## Sus scrofa CAVIN1 (Caveolae associated protein 1) [A0A286ZZ97]

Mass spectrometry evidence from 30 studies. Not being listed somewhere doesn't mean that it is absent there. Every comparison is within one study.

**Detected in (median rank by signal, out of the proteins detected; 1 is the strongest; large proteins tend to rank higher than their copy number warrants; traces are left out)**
breast | rank 21 of 2200 (1 study)
lung | rank 28 of 2800 (2 studies, 22 to 35)
lung lower lobe | rank 62 of 3200 (1 study)
lung upper lobe | rank 70 of 2900 (1 study)
endometrium | rank 110 of 5100 (1 study)
lung | rank 130 of 4200 (2 studies, 67 to 200)
small intestine submucosa | rank 90 of 1300 (1 study)
longissimus dorsi muscle | rank 180 of 5100 (1 study)
airway leukocytes | rank 140 of 2400 (1 study)
heart | rank 160 of 1400 (1 study)
heart left ventricle | rank 270 of 2400 (2 studies, 220 to 320)
skeletal muscle | rank 240 of 1900 (2 studies, 200 to 280)
glomerulus | rank 220 of 1400 (1 study)
heart | rank 290 of 2400 (1 study)
vocal fold | rank 290 of 1600 (1 study)
pancreatic ductal organoids | rank 850 of 8300 (1 study)
fermented sausage (Sus scrofa with Lactococcus lactis) | rank 440 of 1900 (1 study)
jejunum (Sus scrofa domesticus with Porcine epidemic diarrhea virus) | rank 380 of 1300 (1 study)
jejunum | rank 410 of 1300 (1 study)
skeletal muscle | rank 320 of 780 (1 study)
pancreas | rank 1100 of 6500 (2 studies, 670 to 1500)
anterior pituitary cells | rank 1100 of 6400 (1 study)
IPEC-J2 cells (Sus scrofa with Salmonella enterica) | rank 700 of 2100 (1 study)
IPEC-J2 cells | rank 710 of 2000 (1 study)
granulosa cells | rank 1300 of 3100 (1 study)
kidney | rank 1500 of 3300 (1 study)
cerebral cortex | rank 2100 of 4600 (1 study)
liver | rank 2400 of 5600 (1 study)
caudate nucleus | rank 2500 of 5100 (1 study)
pituitary gland | rank 3900 of 6400 (1 study)

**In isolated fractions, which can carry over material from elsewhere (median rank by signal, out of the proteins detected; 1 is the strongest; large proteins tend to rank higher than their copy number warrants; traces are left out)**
breast, decellularized extracellular matrix | rank 61 of 1300 (1 study)
stomach, extracellular matrix | rank 93 of 560 (1 study)
small intestine, extracellular matrix | rank 120 of 700 (1 study)
stomach, decellularized extracellular matrix | rank 78 of 310 (1 study)
small intestine, decellularized extracellular matrix | rank 120 of 730 (1 study)

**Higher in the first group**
360 days vs 60 days of age — backfat of Ningxiang barrow pigs — 1.6x (n=3)
adult pig vs piglet source tissue — decellularized stomach extracellular matrix from pigs — 2.2x (n=3)